**Canis lupus MDH1 (Malate dehydrogenase)**

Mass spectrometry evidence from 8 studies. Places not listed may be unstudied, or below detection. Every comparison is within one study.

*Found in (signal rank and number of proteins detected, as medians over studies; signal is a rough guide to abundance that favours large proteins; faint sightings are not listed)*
* endothelial colony-forming cells [rank 190 of 7200 (1 study)]
* SI-6 cells (Canis lupus familiaris with Influenza A virus) [rank 130 of 1300 (1 study)]
* MDCK cells (Canis lupus familiaris with Influenza A virus) [rank 170 of 1300 (1 study)]
* cerebrospinal fluid [rank 240 of 1000 (1 study)]
* mammary tumor [rank 890 of 2000 (1 study)]

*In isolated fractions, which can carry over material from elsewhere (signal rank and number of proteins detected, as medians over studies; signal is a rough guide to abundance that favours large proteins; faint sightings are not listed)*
* duodenum, mucus [rank 48 of 3300 (1 study)]
* jejunum, mucus [rank 95 of 3500 (1 study)]
* cecum, mucus [rank 110 of 2700 (1 study)]
* cerebrospinal fluid, extracellular vesicles [rank 88 of 1300 (1 study)]
* proximal colon, mucus [rank 150 of 3200 (1 study)]
* ileum, mucus [rank 160 of 3100 (1 study)]
* distal colon, mucus [rank 180 of 3600 (1 study)]
* adipose-derived mesenchymal stem cells, culture medium [rank 150 of 770 (1 study)]
* cerebrospinal fluid, depleted of abundant proteins [rank 200 of 1100 (1 study)]
* cerebrospinal fluid, SEC fraction 4 [rank 220 of 1100 (1 study)]
* MDCK cells, extracellular vesicles [rank 160 of 570 (1 study)]
* dog uterine stromal cells, extracellular vesicles [rank 350 of 2200 (1 study)]
* cerebrospinal fluid, SEC fraction 5 [rank 340 of 1200 (1 study)]

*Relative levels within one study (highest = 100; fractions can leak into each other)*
* fractions of cerebrospinal fluid: extracellular vesicles 100, depleted of abundant proteins 26, whole 19, SEC fraction 4 12, down to SEC fraction 5 8

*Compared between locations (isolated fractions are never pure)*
* SEC fraction 3 (EV-enriched) vs intact CSF [pooled cerebrospinal fluid from dogs]: 5.1x higher (n=3)
* SEC fraction 3 vs SEC fraction 4 [pooled cerebrospinal fluid from dogs]: 4.5x higher (n=3)
* SEC fraction 3 vs SEC fraction 5 [pooled cerebrospinal fluid from dogs]: 11x higher (n=3)